## LOC100305594 (UspA domain-containing protein) in Glycine max

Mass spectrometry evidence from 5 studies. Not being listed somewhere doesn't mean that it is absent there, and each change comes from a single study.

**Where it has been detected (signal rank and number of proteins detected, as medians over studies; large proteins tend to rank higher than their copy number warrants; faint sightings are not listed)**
* seed  rank 130 of 3500 (1 study)
* alternative protein food  rank 180 of 4300 (1 study)
* miso (microbial community with Glycine max)  rank 95 of 1200 (1 study)
* tofu  rank 220 of 1300 (1 study)
* tempeh (microbial community with Glycine max)  rank 240 of 1100 (1 study)
* radicle  rank 840 of 3100 (1 study)
* root  rank 1800 of 5500 (1 study)

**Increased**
* radicles of germinating soybean seeds | 50 mM CaCl2 vs water | 2-fold (n=3)
* roots including hypocotyl of 4-day-old soybean seedlings, cultivar Enrei | flooding (2 days) vs non-flooded, in wild type | 3.5-fold (n=3)
* roots including hypocotyl of 4-day-old soybean seedlings, flooding-tolerant mutant line | flooding (2 days) vs non-flooded, in mutant line | 3.4-fold (n=3)